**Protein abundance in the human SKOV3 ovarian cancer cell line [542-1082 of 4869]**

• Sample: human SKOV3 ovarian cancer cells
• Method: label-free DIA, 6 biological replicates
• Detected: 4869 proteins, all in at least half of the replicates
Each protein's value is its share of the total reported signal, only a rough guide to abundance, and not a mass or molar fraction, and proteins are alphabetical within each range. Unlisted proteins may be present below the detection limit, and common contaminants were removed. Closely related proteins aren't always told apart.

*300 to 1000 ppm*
• ACP1
• APRT
• ARF1
• DYNC1LI2
• PAK2
• RANBP1
• RDH14
• YWHAH

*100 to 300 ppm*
• AARS1
• ABCF1
• ABHD14B
• ACADVL
• ACO2
• ADISSP
• ADRM1
• ADSL
• ADSS2
• AGPS
• AGRN
• AHCYL1/AHCYL2
• AHSA1
• AIFM1
• AIMP1
• AIMP2
• AK1
• AKR1A1
• AKR1C2/AKR1C1
• AKR1C3
• ALCAM
• ALDH18A1
• ALDH1B1
• ALDOC
• AMPD2
• ANPEP
• ANXA7
• AP2A1
• AP2B1/AP1B1
• AP2M1
• AP3B1
• APMAP
• ARCN1
• ARF4
• ARL2
• ARL3
• ARL8B
• ARPC1B
• ARPC3
• ARPC5L
• ASAH1
• ATAD3B/ATAD3A
• ATL3
• ATP1B1
• ATP2A2
• ATP5ME
• ATP5MF
• ATP5PB
• ATP5PD
• ATXN10
• BAG2
• BASP1
• BCAP31
• BLVRA
• BLVRB
• BOLA2
• BPNT2
• BUB3
• BZW1
• CALD1
• CAPG
• CAPNS1
• CAPRIN1
• CAPZA1
• CARM1
• CAT
• CBX1
• CBX3
• CCAR2
• CCT7
• CD44
• CD47
• CD63
• CDC37
• CDC42
• CDC42BPB
• CDV3
• CES2
• CHMP3
• CHMP4B
• CHMP5
• CLINT1
• CLIP1
• CNN2
• COL12A1
• COL18A1
• COLEC12
• COLGALT1
• COPG1
• COPZ1
• CORO1B
• COX5B
• CPOX
• CPPED1
• CPSF7
• CPT1A
• CRTAP
• CSDE1
• CSNK2B
• CSRP1
• CTNNA2/CTNNA1
• CTNNB1
• CTPS1
• CTSB
• CTSZ
• CTTN
• CYFIP1
• DAD1
• DAP3
• DBI
• DCXR
• DDB2
• DDX1
• DDX19A/DDX19B
• DDX21
• DDX54
• DDX6
• DECR1
• DENR
• DHCR24
• DHFR
• DHRS2
• DHX15
• DLST
• DPY30
• DPYSL5
• DRG1
• DSP
• DTYMK
• DYNC1I2
• DYNLL1/DYNLL2
• DYNLRB1
• ECHS1
• ECPAS
• EDF1
• EFTUD2
• EHD1
• EHD2
• EIF2B4
• EIF2S1
• EIF2S2
• EIF3A
• EIF3B
• EIF3C
• EIF3F
• EIF3G
• EIF3H
• EIF3J
• EIF3K
• EIF4A2
• EIF4A3
• EIF4G1
• EIF4G2
• EIF5
• EIF5B
• ELAVL1
• ELOB
• EPRS1
• ERBB2
• ERP44
• ESYT1
• ESYT2
• ETFA
• ETHE1
• FAF2
• FAM98B
• FARSB
• FERMT2
• FH
• FHL1
• FHL2
• FKBP8
• FLNC
• FN1
• FSTL1
• FTSJ3
• FUBP1
• FUS
• GALK1
• GARS1
• GART
• GBE1
• GCN1
• GDI1
• GET3
• GHITM
• GLIPR2
• GLO1
• GLUD1/GLUD2
• GNA13
• GNAS
• GNB2
• GNL3
• GNPDA1
• GNS
• GPX1
• GSDMD
• GSN
• GYG1
• GYS1
• H1-10
• HACD2
• HARS1
• HDLBP
• HGS
• HINT1
• HK1
• HKDC1
• HLTF
• HMGA1
• HNRNPAB
• HNRNPH3
• HNRNPL
• HNRNPR
• HNRNPUL1
• HP1BP3
• HPRT1
• HSD17B10
• HSDL2
• HSPH1
• HUWE1
• HYOU1
• IARS1
• IDE
• IDH1
• IDH2
• IGFBP3
• IL18
• ILK
• IMPA1
• IMPA2
• IPO5
• IVD
• KPNA2
• KPNA3
• KPNA6
• KRT19
• KRT7
• KTN1
• L1CAM
• LAMP2
• LAMTOR1
• LANCL1
• LARP1
• LARS1
• LCP1/PLS3
• LIMS1
• LIN7C
• LMAN2
• LONP1
• LSM3
• LYPLA1
• MACROH2A2
• MAPRE1
• MARCKS
• MAT2B
• MCM2
• MCM7
• ME1
• MESD
• MGST1
• MKI67
• MTDH
• MTPN
• MYCBP
• MYG1
• MYO18A
• MYO1B
• MYO1D
• NAGK
• NAMPT
• NANS
• NAP1L4
• NAPA
• NCBP1
• NCEH1
• NCKAP1
• NDRG3
• NDUFB11
• NDUFS1
• NDUFV2
• NECAP2
• NEDD8
• NELFE
• NIT2
• NLN
• NMT1
• NOSIP
• NPEPPS
• NPLOC4
• NQO2
• NRAS/KRAS
• NRDC
• NSDHL
• NSF
• NSFL1C
• NUDC
• NUDT21
• NUMA1
• NUP107
• NUP93
• NUTF2
• OAT
• OTUB1
• PAFAH1B1
• PAFAH1B2
• PALLD
• PARP1
• PARVA
• PARVB/PARVA
• PBDC1
• PDAP1
• PDCD6IP
• PDCL3
• PDHA1
• PDHB
• PDIA4
• PDLIM1
• PEPD
• PFAS
• PFKL
• PGM1
• PGP
• PGRMC2
• PHB2
• PHF5A
• PIK3C2A
• PIN1
• PIP4K2C
• PLP2
• PLPBP
• PLS3
• PNP
• PNPLA6
• PODXL
• POR
• PPME1
• PPP1CA
• PPP1CC/PPP1CA/PPP1CB
• PPP1R12A
• PPP2R5D
• PPP3CA
• PRAF2
• PRDX2
• PRDX4
• PRKAR1A
• PRMT1
• PRPF19
• PSMB2
• PSMB4
• PSMB5
• PSMB8
• PSMC3
• PSMC5
• PSMC6
• PSMD11
• PSMD12
• PSMD13
• PSMD2
• PSMD3
• PSMD4
• PSMD5
• PSMD6
• PSMD7
• PSME3
• PSMF1
• PTBP2
• PTK2
• PTK7
• PTMS
• PTPA
• PUF60
• PURA
• PYGL
• QARS1
• QKI
• RAB11B
• RAB14
• RAB5C
• RAB6A
• RAB9A
• RAC1
• RAD23A
• RAD23B
• RANBP3
• RANGAP1
• RAP2A/RAP2B/RAP2C
• RARS1
• RBBP9
• RBM12
• RBM14
• RBM39
• RBM4B/RBM4
• RBMX
• RCN1
• RDX
• REEP5
• REXO2
• RIC8A
• RNPEP
• RPL28
• RPL35A
• RPL37A
• RPLP1
• RPN2
• RPS10
• RPS20
• RPS29
• RRM1
• RSL1D1
• RSU1
• RTCB
• RTRAF
• S100A6
• SAFB
• SAR1A
• SARNP
• SCP2
• SDHB
• SEC11A
• SEC16A
• SEC22B
• SEC23A
• SEC24C
• SEC31A
• SEC61B
• SEPTIN7
• SEPTIN8
• SF3B2
• SF3B3
• SGTA
• SH3BGRL
• SH3BGRL3
• SH3GL1
• SKP1
• SLC1A5
• SLC25A1
• SLC25A10
• SLC25A11
• SLC25A4
• SLC25A6
• SLIRP
• SMC1A
• SMC5
• SMS
• SND1
• SNRNP200
• SNRPA1
• SNRPB
• SNRPD1
• SNRPE
• SNX12
• SNX2
• SNX3
• SQOR
• SRI
• SRM
• SRRM2
• SRSF9
• SSR4
• STAM2
• STAT3
• STX7
• SUCLA2
• SUCLG1
• SUGT1
• SYPL1
• TAPBP
• TARS1
• TBCA
• TCEA1
• TECR
• TERF2IP
• TFG
• THRAP3
• TIA1/TIAL1
• TM9SF4
• TMED7
• TMEM109
• TMEM167A
• TMEM33
• TMOD3
• TNKS1BP1
• TNPO2/TNPO1
• TOMM34
• TOMM40
• TOP2A
• TP53BP1
• TPD52L1
• TPR
• TRAP1
• TRAPPC3
• TRIM25
• TRMT112
• TSN
• TUBB2A/TUBB2B
• TUBB6
• TWF1
• TXNL1
• TXNRD1
• U2AF2
• UBA6
• UBE2D3/UBE2D2
• UBE2I
• UBE2K
• UBE2L3
• UBE2V2
• UBE2Z
• UBLCP1
• UBTF
• UCHL5
• UFD1
• UGGT1
• UGP2
• UPF1
• UPP1
• UQCRC1
• UQCRC2
• UQCRFS1
• USP39
• USP5
• USP9X
• VAPA
• VARS1
• VAV2
• VCAN
• VDAC3
• VMA21
• VPS29
• VTA1
• YARS1
• ZNF207
• ZYX